**50S ribosomal protein L23, chloroplastic (LOC100500043), Glycine max [C6SZQ3]**

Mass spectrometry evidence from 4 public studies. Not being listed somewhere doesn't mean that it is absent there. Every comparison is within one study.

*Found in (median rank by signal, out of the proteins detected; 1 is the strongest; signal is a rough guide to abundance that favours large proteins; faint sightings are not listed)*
radicle | rank 82 of 3100 (1 study)
alternative protein food | rank 430 of 4300 (1 study)
seed | rank 400 of 3500 (1 study)
leaf | rank 770 of 7200 (1 study)